# OPG061 – Protein OPG061 in Vaccinia virus [Q80HX3]

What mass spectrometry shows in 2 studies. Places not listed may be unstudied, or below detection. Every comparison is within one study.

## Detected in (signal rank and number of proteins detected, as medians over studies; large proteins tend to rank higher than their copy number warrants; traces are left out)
- HFFF-TERT fibroblasts (Homo sapiens with Vaccinia virus) [no. 3500 of 7200 (1 study)]

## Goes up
- human HFFF-TERT fibroblasts; vaccinia virus 4 h vs 18 h mock: 5.2× (n=3)
- human HFFF-TERT fibroblasts; vaccinia virus 6 h vs 18 h mock: 9.8× (n=3)
- human HFFF-TERT fibroblasts; vaccinia virus 8 h vs 18 h mock: 10× (n=3)
- human HFFF-TERT fibroblasts; vaccinia virus 12 h vs 18 h mock: 8.5× (n=3); this study has 3 more such comparisons
- human PANC-1 pancreatic carcinoma cells; vvDD-IL15 vaccinia virus infection vs mock: 3.8× (n=4)
- human PANC-1 pancreatic carcinoma cells; vvDD-IL2 vaccinia virus infection vs mock: 3.2× (n=4)